# Polypeptide N-acetylgalactosaminyltransferase 2 (Pgant2), Drosophila melanogaster [Q6WV19]

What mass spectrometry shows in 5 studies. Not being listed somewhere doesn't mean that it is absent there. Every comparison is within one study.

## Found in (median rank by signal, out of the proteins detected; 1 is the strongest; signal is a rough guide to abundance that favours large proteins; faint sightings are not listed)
* midgut — no. 1700 of 2400 (1 study)
* larva — no. 2600 of 5000 (1 study)
* head — no. 2900 of 6200 (2 studies, 2100 to 3700)
* prepupa — no. 3600 of 6900 (1 study)

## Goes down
* P. entomophila infection (6 h) vs uninfected, in dissected guts of adult male Drosophila melanogaster: 2.1× (n=5)